**GAC1 – Serine/threonine-protein phosphatase 1 regulatory subunit GAC1 in Saccharomyces cerevisiae [P28006]**

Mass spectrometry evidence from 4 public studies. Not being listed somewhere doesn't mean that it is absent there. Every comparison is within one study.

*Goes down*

  oleate vs glucose as carbon source, in whole cells of Saccharomyces cerevisiae strain BY4741: 1.6-fold (n=4)

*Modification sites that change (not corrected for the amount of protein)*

  S10 phosphorylation (P28006): rim15 deletion vs wild type, both treated with rapamycin for 1 h, in Saccharomyces cerevisiae cells grown in synthetic dextrose complete medium: 7.3-fold lower (n=3)
  S10 phosphorylation (P28006): rapamycin for 1 h vs untreated, in npr1 deletion cells, in Saccharomyces cerevisiae cells grown in synthetic dextrose complete medium: 6.9-fold higher (n=3)
  S10 phosphorylation (P28006): nitrogen starvation vs exponential growth, wild type, in Saccharomyces cerevisiae wild-type cells grown in synthetic dextrose complete medium: 1.5-fold higher (n=6)
  S28 phosphorylation (P28006): 8 days of starvation vs exponential growth, both untreated, in Saccharomyces cerevisiae cells grown in SD medium: quantified only in day 8 untreated (n=3)
  S389 phosphorylation (P28006): rim15 deletion vs wild type, both treated with rapamycin for 1 h, in Saccharomyces cerevisiae cells grown in synthetic dextrose complete medium: 5.8-fold lower (n=3)
  S389 phosphorylation (P28006): rapamycin for 1 h vs untreated, in npr1 deletion cells, in Saccharomyces cerevisiae cells grown in synthetic dextrose complete medium: 6.8-fold higher (n=3)
  S400 phosphorylation (P28006): 8 days of starvation vs exponential growth, both untreated, in Saccharomyces cerevisiae cells grown in SD medium: quantified only in day 8 untreated (n=3)
  S58 phosphorylation (P28006): 8 days of starvation vs exponential growth, both untreated, in Saccharomyces cerevisiae cells grown in SD medium: quantified only in day 8 untreated (n=3)
  S630 phosphorylation (P28006): 8 days of starvation vs exponential growth, both untreated, in Saccharomyces cerevisiae cells grown in SD medium: quantified only in day 8 untreated (n=3)
  S66 phosphorylation (P28006): rapamycin for 1 h vs untreated, in npr1 deletion cells, in Saccharomyces cerevisiae cells grown in synthetic dextrose complete medium: 5.5-fold higher (n=3)
  S66 phosphorylation (P28006): nitrogen starvation vs exponential growth, wild type, in Saccharomyces cerevisiae wild-type cells grown in synthetic dextrose complete medium: 1.9-fold higher (n=6)
  S780 phosphorylation (P28006): rapamycin for 1 h vs untreated, in npr1 deletion cells, in Saccharomyces cerevisiae cells grown in synthetic dextrose complete medium: 6-fold higher (n=3)
  T631 phosphorylation (P28006): 8 days of starvation vs exponential growth, both untreated, in Saccharomyces cerevisiae cells grown in SD medium: quantified only in day 8 untreated (n=3)